Title: Protein abundance in wild-type human HEK293 cells (rows 1–212 of 5953)

Wild-type HEK293 cells, a human embryonic kidney-derived line, were grown in standard serum-containing medium supplemented with uridine. Whole-cell pellets were digested and analysed by label-free mass spectrometry. These cells are the parental reference for a set of knockout lines lacking subunits of the mitochondrial oxidative phosphorylation system.

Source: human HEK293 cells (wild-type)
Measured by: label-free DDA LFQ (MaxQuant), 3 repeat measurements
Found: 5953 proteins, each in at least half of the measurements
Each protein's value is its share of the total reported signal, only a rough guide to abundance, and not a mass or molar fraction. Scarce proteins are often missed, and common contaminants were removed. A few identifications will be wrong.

rank,symbol,name,abundance (ppm)
1,H2AC14/H2AC12/H2AC11/…,Histone H2A type 1-J,35000
2,H2BC4/H2BC12/H2BC14/…,Histone H2B type 1-C/E/F/G/I,31000
3,H1-2,Histone H1.2,23000
4,ACTG1,"Actin, cytoplasmic 2",22000
5,HSPA1B/HSPA1A,Heat shock 70 kDa protein 1B,18000
6,EEF1A1/EEF1A1P5,Elongation factor 1-alpha 1,10000
7,H3-3A,Histone H3.3,9800
8,HNRNPA2B1,Heterogeneous nuclear ribonucleoproteins A2/B1,8500
9,H4C1,Histone H4,8200
10,HSP90AA1,Heat shock protein HSP 90-alpha,7600
11,HSPD1,"60 kDa heat shock protein, mitochondrial",6800
12,TUBA1B,Tubulin alpha-1B chain,6600
13,ENO1,Alpha-enolase,6400
14,H2BC21/H2BC11/H2BC3/…,Histone H2B type 2-E,6300
15,CSE1L,Exportin-2,6300
16,HNRNPA1,Heterogeneous nuclear ribonucleoprotein A1,6100
17,GAPDH,Glyceraldehyde-3-phosphate dehydrogenase,5800
18,NPM1,Nucleophosmin,5700
19,DPYSL5,Dihydropyrimidinase-related protein 5,4900
20,TUBB2B,Tubulin beta-2B chain,4800
21,YWHAE,14-3-3 protein epsilon,4200
22,HNRNPA0,Heterogeneous nuclear ribonucleoprotein A0,4000
23,HSPE1,"10 kDa heat shock protein, mitochondrial",3900
24,RPS27A,Ubiquitin-ribosomal protein eS31 fusion protein,3900
25,HNRNPU,Heterogeneous nuclear ribonucleoprotein U,3800
26,PPIA,Peptidyl-prolyl cis-trans isomerase A,3800
27,PKM,Pyruvate kinase PKM,3500
28,H2AZ2/H2AZ1,Histone H2A.V,3500
29,C1QBP,"Complement component 1 Q subcomponent-binding protein, mitochondrial",3500
30,HNRNPC,Heterogeneous nuclear ribonucleoproteins C1/C2,3500
31,MDH2,"Malate dehydrogenase, mitochondrial",3500
32,HSP90AB1,Heat shock protein HSP 90-beta,3500
33,HNRNPK,Heterogeneous nuclear ribonucleoprotein K,3400
34,LDHA,L-lactate dehydrogenase A chain,3400
35,CKB,Creatine kinase B-type,3300
36,HNRNPL,Heterogeneous nuclear ribonucleoprotein L,3100
37,NCL,Nucleolin,3100
38,HSP90B1,Endoplasmin,3000
39,SLC25A6,ADP/ATP translocase 3,2900
40,ATP5F1B,"ATP synthase F(1) complex subunit beta, mitochondrial",2900
41,EEF2,Elongation factor 2,2900
42,PRDX1,Peroxiredoxin-1,2700
43,TUBB,Tubulin beta chain,2700
44,EIF5A/EIF5AL1,Eukaryotic translation initiation factor 5A-1,2600
45,HNRNPA3,Heterogeneous nuclear ribonucleoprotein A3,2400
46,ATP5F1A,"ATP synthase F(1) complex subunit alpha, mitochondrial",2400
47,HSPA8,Heat shock cognate 71 kDa protein,2400
48,PFN1,Profilin-1,2400
49,ERH,Enhancer of rudimentary homolog,2400
50,LDHB,L-lactate dehydrogenase B chain,2300
51,HNRNPH1,Heterogeneous nuclear ribonucleoprotein H,2300
52,VIM,Vimentin,2300
53,TUBB4B,Tubulin beta-4B chain,2300
54,NME2,Nucleoside diphosphate kinase B,2200
55,ALDOA,Fructose-bisphosphate aldolase A,2200
56,RPLP2,Large ribosomal subunit protein P2,2200
57,DDX5,Probable ATP-dependent RNA helicase DDX5,2200
58,MIF,Macrophage migration inhibitory factor,2100
59,TPI1,Triosephosphate isomerase,2100
60,PTMA,Prothymosin alpha,2000
61,SUMO2/SUMO4,Small ubiquitin-related modifier 2,2000
62,H3-7,Histone H3-7,2000
63,H2AX,Histone H2AX,1900
64,RPSA/RPSA2,Small ribosomal subunit protein uS2,1900
65,HNRNPD,Heterogeneous nuclear ribonucleoprotein D0,1900
66,HSPA9,"Stress-70 protein, mitochondrial",1900
67,PDE3B,"cGMP-inhibited 3',5'-cyclic phosphodiesterase 3B",1900
68,FUS,RNA-binding protein FUS,1800
69,EIF4A1,Eukaryotic initiation factor 4A-I,1800
70,PRDX3,"Thioredoxin-dependent peroxide reductase, mitochondrial",1700
71,SRSF3,Serine/arginine-rich splicing factor 3,1700
72,SOD1,Superoxide dismutase [Cu-Zn],1700
73,RPS20,Small ribosomal subunit protein uS10,1700
74,H1-4,Histone H1.4,1700
75,TRIM4,E3 ubiquitin-protein ligase TRIM4,1700
76,CANX,Calnexin,1700
77,RPLP1,Large ribosomal subunit protein P1,1700
78,SRSF7,Serine/arginine-rich splicing factor 7,1600
79,MATR3,Matrin-3,1600
80,TUFM,"Elongation factor Tu, mitochondrial",1600
81,RPL13,Large ribosomal subunit protein eL13,1600
82,VDAC1,Non-selective voltage-gated ion channel VDAC1,1600
83,CFL1,Cofilin-1,1600
84,TXNDC5,Thioredoxin domain-containing protein 5,1500
85,RAN,GTP-binding nuclear protein Ran,1500
86,RPL4,Large ribosomal subunit protein uL4,1500
87,HSP90AB2P,Putative heat shock protein HSP 90-beta 2,1500
88,TXN,Thioredoxin,1400
89,HNRNPM,Heterogeneous nuclear ribonucleoprotein M,1400
90,DDX39B,Spliceosome RNA helicase DDX39B,1400
91,CALR,Calreticulin,1400
92,COX4I1,"Cytochrome c oxidase subunit 4 isoform 1, mitochondrial",1400
93,U2AF1,Splicing factor U2AF 35 kDa subunit,1400
94,NME1,Nucleoside diphosphate kinase A,1400
95,LRRC59,Leucine-rich repeat-containing protein 59,1400
96,RPLP0/RPLP0P6,Large ribosomal subunit protein uL10,1400
97,HNRNPDL,Heterogeneous nuclear ribonucleoprotein D-like,1300
98,ALYREF,THO complex subunit 4,1300
99,GOT2,"Aspartate aminotransferase, mitochondrial",1300
100,RPS3A,Small ribosomal subunit protein eS1,1300
101,DHX9,ATP-dependent RNA helicase A,1300
102,SFPQ,"Splicing factor, proline- and glutamine-rich",1300
103,FASN,Fatty acid synthase,1300
104,CALM3/CALM2/CALM1,Calmodulin-3,1300
105,PEBP1,Phosphatidylethanolamine-binding protein 1,1300
106,RPS13,Small ribosomal subunit protein uS15,1200
107,TMSB4X,Thymosin beta-4,1200
108,RPS12,Small ribosomal subunit protein eS12,1200
109,ANP32A,Acidic leucine-rich nuclear phosphoprotein 32 family member A,1200
110,PGAM1,Phosphoglycerate mutase 1,1200
111,HNRNPR,Heterogeneous nuclear ribonucleoprotein R,1200
112,PGK1,Phosphoglycerate kinase 1,1200
113,PGRMC1,Membrane-associated progesterone receptor component 1,1200
114,RPL23A,Large ribosomal subunit protein uL23,1200
115,RPL12,Large ribosomal subunit protein uL11,1200
116,RPS14,Small ribosomal subunit protein uS11,1200
117,PLXNA1,Plexin-A1,1200
118,MACROH2A1,Core histone macro-H2A.1,1200
119,SLC25A3,Solute carrier family 25 member 3,1200
120,HMGB1,High mobility group protein B1,1200
121,RPS28,Small ribosomal subunit protein eS28,1200
122,LMNB1,Lamin-B1,1200
123,PHB1,Prohibitin 1,1200
124,CS,"Citrate synthase, mitochondrial",1100
125,PRDX6,Peroxiredoxin-6,1100
126,GLO1,Lactoylglutathione lyase,1100
127,MRPL12,Large ribosomal subunit protein bL12m,1100
128,RPS4X/RPS4Y2,"Small ribosomal subunit protein eS4, X isoform",1100
129,RPL10A,Large ribosomal subunit protein uL1,1100
130,RBMX,"RNA-binding motif protein, X chromosome",1100
131,SLC25A5,ADP/ATP translocase 2,1100
132,ILF2,Interleukin enhancer-binding factor 2,1100
133,RPS25,Small ribosomal subunit protein eS25,1100
134,VDAC2,Non-selective voltage-gated ion channel VDAC2,1100
135,BANF1,Barrier-to-autointegration factor,1100
136,EEF1B2,Elongation factor 1-beta,1000
137,RPL11,Large ribosomal subunit protein uL5,1000
138,PTBP1,Polypyrimidine tract-binding protein 1,1000
139,DDX3X,ATP-dependent RNA helicase DDX3X,1000
140,RPS17,Small ribosomal subunit protein eS17,1000
141,PSMD11,26S proteasome non-ATPase regulatory subunit 11,1000
142,RPS19,Small ribosomal subunit protein eS19,1000
143,CYCS,Cytochrome c,1000
144,PDIA3,Protein disulfide-isomerase A3,1000
145,PCBP2,Poly(rC)-binding protein 2,990
146,GPI,Glucose-6-phosphate isomerase,970
147,HNRNPAB,Heterogeneous nuclear ribonucleoprotein A/B,970
148,PRDX4,Peroxiredoxin-4,970
149,HSPA5,Endoplasmic reticulum chaperone BiP,950
150,YWHAZ,14-3-3 protein zeta/delta,950
151,RPL29,Large ribosomal subunit protein eL29,940
152,RPL5,Large ribosomal subunit protein uL18,940
153,HNRNPF,Heterogeneous nuclear ribonucleoprotein F,940
154,SRSF1,Serine/arginine-rich splicing factor 1,940
155,RPS2,Small ribosomal subunit protein uS5,930
156,PDIA6,Protein disulfide-isomerase A6,930
157,H2AC21,Histone H2A type 2-B,920
158,RPL26,Large ribosomal subunit protein uL24,920
159,P4HB,Protein disulfide-isomerase,920
160,ARHGDIA,Rho GDP-dissociation inhibitor 1,920
161,ATP5PD,"ATP synthase peripheral stalk subunit d, mitochondrial",920
162,CBX3,Chromobox protein homolog 3,910
163,IPO8,Importin-8,910
164,ILF3,Interleukin enhancer-binding factor 3,900
165,RBBP7,Histone-binding protein RBBP7,900
166,PRDX2,Peroxiredoxin-2,900
167,RPL17,Large ribosomal subunit protein uL22,900
168,SHMT2,"Serine hydroxymethyltransferase, mitochondrial",890
169,CCT3,T-complex protein 1 subunit gamma,880
170,XRCC6,X-ray repair cross-complementing protein 6,880
171,NAP1L1,Nucleosome assembly protein 1-like 1,880
172,RPL6,Large ribosomal subunit protein eL6,870
173,CCT2,T-complex protein 1 subunit beta,870
174,PARP1,Poly [ADP-ribose] polymerase 1,870
175,EEF1G,Elongation factor 1-gamma,870
176,UCHL1,Ubiquitin carboxyl-terminal hydrolase isozyme L1,860
177,PDCD5,Programmed cell death protein 5,860
178,COX5A,"Cytochrome c oxidase subunit 5A, mitochondrial",860
179,CCT7,T-complex protein 1 subunit eta,850
180,COX5B,"Cytochrome c oxidase subunit 5B, mitochondrial",850
181,KPNB1,Importin subunit beta-1,850
182,RPS29,Small ribosomal subunit protein uS14,850
183,RPL8,Large ribosomal subunit protein uL2,840
184,PCBP1,Poly(rC)-binding protein 1,840
185,YWHAQ,14-3-3 protein theta,830
186,RANBP1,Ran-specific GTPase-activating protein,830
187,PARK7,Parkinson disease protein 7,830
188,SNRPD2,Small nuclear ribonucleoprotein Sm D2,820
189,NACA,"Nascent polypeptide-associated complex subunit alpha, muscle-specific form",820
190,RPL31,Large ribosomal subunit protein eL31,810
191,ACTN4,Alpha-actinin-4,810
192,MT-CO2,Cytochrome c oxidase subunit 2,800
193,RPS18,Small ribosomal subunit protein uS13,800
194,PTGES3,Prostaglandin E synthase 3,800
195,RPS7,Small ribosomal subunit protein eS7,790
196,PPP2R1A,Serine/threonine-protein phosphatase 2A 65 kDa regulatory subunit A alpha isoform,790
197,GANAB,Neutral alpha-glucosidase AB,770
198,VAPA,Vesicle-associated membrane protein-associated protein A,770
199,SET,Protein SET,770
200,SRSF6,Serine/arginine-rich splicing factor 6,770
201,SRSF2,Serine/arginine-rich splicing factor 2,770
202,MYL6B,Myosin light chain 6B,770
203,PA2G4,Proliferation-associated protein 2G4,770
204,RPL3,Large ribosomal subunit protein uL3,760
205,RPL7A,Large ribosomal subunit protein eL8,760
206,SERBP1,SERPINE1 mRNA-binding protein 1,760
207,DDX21,Nucleolar RNA helicase 2,750
208,GATD3,"Glutamine amidotransferase-like class 1 domain-containing protein 3, mitochondrial",750
209,RPL27A,Large ribosomal subunit protein uL15,750
210,TMSB10,Thymosin beta-10,740
211,RPL27,Large ribosomal subunit protein eL27,730
212,NONO,Non-POU domain-containing octamer-binding protein,730

The most abundant proteins are the usual mainstays of a cultured-cell lysate: histones, cytoplasmic actin, tubulins, translation elongation factors, heat shock chaperones and hnRNP RNA-binding proteins. Creatine kinase B and dihydropyrimidinase-related protein 5 rank high, consistent with the neuronal-like traits of HEK293. Mitochondrial proteins such as HSPD1, MDH2 and ATP synthase subunits alpha and beta also appear near the top. The three replicates are technical repeats of a single sample, so they reflect measurement variation rather than biological variation.